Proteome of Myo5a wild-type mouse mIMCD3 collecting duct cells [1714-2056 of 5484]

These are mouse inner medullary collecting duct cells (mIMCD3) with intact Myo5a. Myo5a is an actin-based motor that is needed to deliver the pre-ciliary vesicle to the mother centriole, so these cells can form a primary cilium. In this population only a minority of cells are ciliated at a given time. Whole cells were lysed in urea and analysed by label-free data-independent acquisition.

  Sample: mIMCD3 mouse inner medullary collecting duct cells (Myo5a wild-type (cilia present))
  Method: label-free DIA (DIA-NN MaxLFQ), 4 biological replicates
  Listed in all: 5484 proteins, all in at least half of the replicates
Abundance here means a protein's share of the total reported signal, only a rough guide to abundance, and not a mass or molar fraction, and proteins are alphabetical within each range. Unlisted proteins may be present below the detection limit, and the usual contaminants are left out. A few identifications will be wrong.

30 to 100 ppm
  Aaas [P58742]
  Abracl [Q4KML4]
  Acp1 [Q9D358]
  Acsf2 [Q8VCW8]
  Acsf3 [Q3URE1]
  Actr1b [Q8R5C5]
  Adgrg1 [Q8K209]
  Adnp [Q9Z103]
  Adpgk [Q8VDL4]
  Ahcyl2 [Q68FL4]
  Ak4 [Q9WUR9]
  Aldh16a1 [Q571I9]
  Aldh6a1 [Q9EQ20]
  Anapc1 [P53995]
  Anapc5 [Q8BTZ4]
  Ankrd17 [Q99NH0]
  Ano6 [Q6P9J9]
  Apmap [Q9D7N9]
  Arfgap2 [Q99K28]
  Arhgap10 [Q6Y5D8]
  Arhgap29 [Q8CGF1]
  Arhgef2 [Q60875]
  Arid1a [A2BH40]
  Arid2 [E9Q7E2]
  Arpin [Q9D0A3]
  Atad3a [Q925I1]
  Atp6v1c1 [Q9Z1G3]
  Auh [Q9JLZ3]
  Bad [Q61337]
  Bag2 [Q91YN9]
  Baiap2 [Q8BKX1]
  Bcas2 [Q9D287]
  Bckdhb [Q6P3A8]
  Brd2 [Q7JJ13]
  Brox [Q8K2Q7]
  Bud31 [Q6PGH1]
  Bysl [O54825]
  Casp8 [O89110]
  Cbr4 [Q91VT4]
  Ccdc6 [D3YZP9]
  Ccdc9 [Q8VC31]
  Ccnk [O88874]
  Cd9 [P40240]
  Cdca8 [Q8BHX3]
  Cdh1 [P09803]
  Cdk9 [Q99J95]
  Celf2 [Q9Z0H4]
  Chaf1a [Q9QWF0]
  Champ1 [Q8K327]
  Chchd4 [Q8VEA4]
  Chchd5 [Q9CQP3]
  Cisd1 [Q91WS0]
  Ckap4 [Q8BMK4]
  Clint1 [Q99KN9]
  Clip1 [Q922J3]
  Clpb [Q60649]
  Clpx [Q9JHS4]
  Cnot2 [Q8C5L3]
  Cnpy3 [Q9DAU1]
  Cog5 [Q8C0L8]
  Cope [O89079]
  Cops5 [O35864]
  Coq9 [Q8K1Z0]
  Cotl1 [Q9CQI6]
  Cox6a1 [P43024]
  Cstf2t [Q8C7E9]
  Ctc1 [Q5SUQ9]
  Cttnbp2nl [Q99LJ0]
  Cul4b [A2A432]
  Cux1 [P53564]
  Cyb5a [P56395]
  Cyp51a1 [Q8K0C4]
  Dars2 [Q8BIP0]
  Dazap1 [Q9JII5]
  Dcps [Q9DAR7]
  Dcun1d1 [Q9QZ73]
  Ddx50 [Q99MJ9]
  Ddx56 [Q9D0R4]
  Dhodh [O35435]
  Dis3 [Q9CSH3]
  Dnaaf10 [Q8BGF3]
  Dnaaf5 [B9EJR8]
  Dnajc19 [Q9CQV7]
  Dnajc3 [Q91YW3]
  Dr1 [Q91WV0]
  Dsg2 [O55111]
  Dsp [E9Q557]
  Dus3l [Q91XI1]
  Dync1li1 [Q8R1Q8]
  Ebna1bp2 [Q9D903]
  Edc3 [Q8K2D3]
  Ehd4 [Q9EQP2]
  Eif1 [P48024]
  Elp1 [Q7TT37]
  Emg1 [O35130]
  Ensa [P60840]
  Ergic1 [Q9DC16]
  Ergic2 [Q9CR89]
  Erh [P84089]
  Esyt1 [Q3U7R1]
  Exosc7 [Q9D0M0]
  Exosc9 [Q9JHI7]
  Ezh2 [Q61188]
  Fam50a [Q9WV03]
  Fam83h [Q148V8]
  Fbxo22 [Q78JE5]
  Fmr1 [P35922]
  Fundc2 [Q9D6K8]
  Gak [Q99KY4]
  Gapvd1 [Q6PAR5]
  Gba1 [P17439]
  Gcc2 [Q8CHG3]
  Ghitm [Q91VC9]
  Glmp [Q9JHJ3]
  Glrx3 [Q9CQM9]
  Golga2 [Q921M4]
  Golga5 [Q9QYE6]
  Golm1 [Q91XA2]
  Golph3 [Q9CRA5]
  Gphn [Q8BUV3]
  Gpt2 [Q8BGT5]
  Gstm5 [P48774]
  Gys1 [Q9Z1E4]
  Hax1 [O35387]
  Hddc2 [Q3SXD3]
  Herc4 [Q6PAV2]
  Hip1 [Q8VD75]
  Hmgcl [P38060]
  Hmgn5 [Q9JL35]
  Hsd17b12 [O70503]
  Hspbap1 [Q8BK58]
  Hspbp1 [Q99P31]
  Htra1 [Q9R118]
  Htra2 [Q9JIY5]
  Igbp1 [Q61249]
  Imp3 [Q921Y2]
  Imp4 [Q8VHZ7]
  Ints11 [Q9CWS4]
  Irf2bpl [Q8K3X4]
  Isca2 [Q9DCB8]
  Itgb5 [O70309]
  Itpa [Q9D892]
  Jund [P15066]
  Kif11 [Q6P9P6]
  Ktn1 [Q61595]
  L2hgdh [Q91YP0]
  Letm1 [Q9Z2I0]
  Lims1 [Q99JW4]
  Llgl2 [Q3TJ91]
  Lss [Q8BLN5]
  Lyn [P25911]
  Lyrm4 [Q8K215]
  Mak16 [Q8BGS0]
  Map1s [Q8C052]
  Mapk3 [Q63844]
  Mapre1 [Q61166]
  Mbd3 [Q9Z2D8]
  Mccc1 [Q99MR8]
  Mccc2 [Q3ULD5]
  Med17 [Q8VCD5]
  Memo1 [Q91VH6]
  Minpp1 [Q9Z2L6]
  Mmab [Q9D273]
  Mri1 [Q9CQT1]
  Mrpl11 [Q9CQF0]
  Mrpl14 [Q9D1I6]
  Mrpl15 [Q9CPR5]
  Mrpl19 [Q9D338]
  Mrpl41 [Q9CQN7]
  Mrpl55 [Q9CZ83]
  Mrps10 [Q80ZK0]
  Mrps25 [Q9D125]
  Mrps30 [Q9D0G0]
  Mrps35 [Q8BJZ4]
  Mrps6 [P58064]
  Mrps9 [Q9D7N3]
  Msrb3 [Q8BU85]
  Mtch2 [Q791V5]
  Myo18a [Q9JMH9]
  Nabp2 [Q8R2Y9]
  Ncapd2 [Q8K2Z4]
  Ncbp2 [Q9CQ49]
  Ncbp3 [Q8BZR9]
  Ndrg1 [Q62433]
  Ndufaf7 [Q9CWG8]
  Ndufb10 [Q9DCS9]
  Ndufc2 [Q9CQ54]
  Nectin2 [P32507]
  Nfib [P97863]
  Nfyc [P70353]
  Ngdn [Q9DB96]
  Nhsl3 [A2A7S8]
  Noc4l [Q8BHY2]
  Nt5c3b [Q3UFY7]
  Nudcd2 [Q9CQ48]
  Nudt16l1 [Q8VHN8]
  Nup43 [P59235]
  Nup58 [Q8R332]
  Nvl [Q9DBY8]
  Ogfr [Q99PG2]
  Osbp [Q3B7Z2]
  Osbpl9 [A2A8Z1]
  P10404 (MLV-related proviral Env polyprotein)
  Palld [Q9ET54]
  Pals2 [Q9JLB0]
  Pard6b [Q9JK83]
  Patj [Q63ZW7]
  Pcm1 [Q9R0L6]
  Pcyox1 [Q9CQF9]
  Pcyt2 [Q922E4]
  Pdk3 [Q922H2]
  Pex3 [Q9QXY9]
  Pfdn2 [O70591]
  Pfkm [P47857]
  Pgm1 [Q9D0F9]
  Pgm2 [Q7TSV4]
  Phf10 [Q9D8M7]
  Pip4k2c [Q91XU3]
  Plbd2 [Q3TCN2]
  Plod1 [Q9R0E2]
  Plod2 [Q9R0B9]
  Plscr3 [Q9JIZ9]
  Pmm2 [Q9Z2M7]
  Pnkp [Q9JLV6]
  Pnp [P23492]
  Pold3 [Q9EQ28]
  Ppox [P51175]
  Ppp1r11 [Q8K1L5]
  Ppp1r9b [Q6R891]
  Ppp2r2a [Q6P1F6]
  Ppp2r5c [Q60996]
  Ppp4c [P97470]
  Ppwd1 [Q8CEC6]
  Prkar2b [P31324]
  Prkra [Q9WTX2]
  Prom1 [O54990]
  Prpf3 [Q922U1]
  Prrc1 [Q3UPH1]
  Prune1 [Q8BIW1]
  Psmg2 [Q9EST4]
  Ptgr1 [Q91YR9]
  Ptgr2 [Q8VDQ1]
  Ptpn14 [Q62130]
  Ptrh2 [Q8R2Y8]
  Pura [P42669]
  Pwp2 [Q8BU03]
  Q91V76 (Ester hydrolase C11orf54 homolog)
  Q9D937 (Uncharacterized protein C11orf98 homolog)
  Rab3gap1 [Q80UJ7]
  Rab8b [P61028]
  Rbm15 [Q0VBL3]
  Rbm17 [Q8JZX4]
  Rbm22 [Q8BHS3]
  Rbm26 [Q6NZN0]
  Rbm4 [Q8C7Q4]
  Rbm5 [Q91YE7]
  Rrm2 [P11157]
  Rrp12 [Q6P5B0]
  Rrp9 [Q91WM3]
  Rsu1 [Q01730]
  Rtn4ip1 [Q924D0]
  Scamp2 [Q9ERN0]
  Scrib [Q80U72]
  Scyl1 [Q9EQC5]
  Sdf2l1 [Q9ESP1]
  Sfn [O70456]
  Sh3bgrl [Q9JJU8]
  Sh3glb1 [Q9JK48]
  Sh3glb2 [Q8R3V5]
  Shc1 [P98083]
  Sil1 [Q9EPK6]
  Sipa1 [P46062]
  Slc12a4 [Q9JIS8]
  Slc4a7 [Q8BTY2]
  Smtn [Q921U8]
  Snap29 [Q9ERB0]
  Snx1 [Q9WV80]
  Spag9 [Q58A65]
  Spats2 [Q8K1N4]
  Srp54 [P14576]
  Ssr1 [Q9CY50]
  Stag2 [O35638]
  Steap2 [Q8BWB6]
  Strip1 [Q8C079]
  Stxbp5 [Q8K400]
  Sumf2 [Q8BPG6]
  Sumo3 [Q9Z172]
  Surf6 [P70279]
  Sympk [Q80X82]
  Tacc3 [Q9JJ11]
  Tes [P47226]
  Tex10 [Q3URQ0]
  Tgm2 [P21981]
  Thoc3 [Q8VE80]
  Thoc5 [Q8BKT7]
  Thoc6 [Q5U4D9]
  Thoc7 [Q7TMY4]
  Thyn1 [Q91YJ3]
  Tinagl1 [Q99JR5]
  Tm9sf4 [Q8BH24]
  Tmed2 [Q9R0Q3]
  Tmem70 [Q921N7]
  Tom1 [O88746]
  Tomm40 [Q9QYA2]
  Trappc4 [Q9ES56]
  Trip10 [Q8CJ53]
  Trip13 [Q3UA06]
  Trmt112 [Q9DCG9]
  Trmt2a [Q8BNV1]
  Trmt6 [Q8CE96]
  Trrap [Q80YV3]
  Tsnax [Q9QZE7]
  Txnip [Q8BG60]
  Tyms [P07607]
  Uap1l1 [Q3TW96]
  Uba6 [Q8C7R4]
  Ube2g2 [P60605]
  Ubr4 [A2AN08]
  Ubr5 [Q80TP3]
  Uchl1 [Q9R0P9]
  Uchl3 [Q9JKB1]
  Ufl1 [Q8CCJ3]
  Ufsp2 [Q99K23]
  Ugp2 [Q91ZJ5]
  Usp39 [Q3TIX9]
  Usp9x [P70398]
  Utp3 [Q9JI13]
  Utp4 [Q8R2N2]
  Vac14 [Q80WQ2]
  Vamp3 [P63024]
  Vamp7 [P70280]
  Vps11 [Q91W86]
  Vps29 [Q9QZ88]
  Vrk1 [Q80X41]
  Wars2 [Q9CYK1]
  Wdr70 [Q3TWF6]
  Wipi2 [Q80W47]
  Wnk1 [P83741]
  Wrnip1 [Q91XU0]
  Wtap [Q9ER69]
  Xpo5 [Q924C1]
  Ythdf2 [Q91YT7]
  Znf185 [Q62394]